Free amino acids and related amines in lung of sedentary adult male F344 rats

Lungs came from six-month-old male Fischer 344 rats used as sedentary controls alongside an eight-week progressive treadmill endurance-training programme. The controls stood on a stationary treadmill for 15 minutes on each training day so that their handling matched the trained rats. Free amines were measured in deproteinized lung homogenates by targeted triple-quadrupole LC-MS/MS, with isotope-labelled internal standards.

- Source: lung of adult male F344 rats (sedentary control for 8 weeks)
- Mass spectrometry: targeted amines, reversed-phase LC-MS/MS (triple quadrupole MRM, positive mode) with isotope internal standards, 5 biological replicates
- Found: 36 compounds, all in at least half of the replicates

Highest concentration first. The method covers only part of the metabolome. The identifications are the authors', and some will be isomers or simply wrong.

- Glycine
- Taurine
- Glutamic acid
- Phosphoethanolamine
- Glutamine
- Alanine
- Aspartic acid
- Serine
- Threonine
- Leucine
- Arginine
- Valine
- Lysine
- Asparagine
- Proline
- Tyrosine
- Phenylalanine
- Isoleucine
- Methionine
- Histidine
- Ethanolamine
- Tryptophan
- Citrulline
- Hydroxyproline
- beta-Alanine
- Ornithine
- Cysteine
- 2-Aminobutyric acid
- 2-Aminoadipic acid
- Sarcosine
- 4-Aminobutyric acid
- Anserine
- Carnosine
- 3-Aminoisobutyric acid
- Cystathionine
- Hydroxylysine

Glycine and taurine are the most abundant amines measured, ahead of glutamate, phosphoethanolamine and glutamine. The dipeptides carnosine and anserine, which are typical of skeletal muscle, sit near the bottom of the list. Because lung is highly perfused, blood contributes to the measured amino acid pools.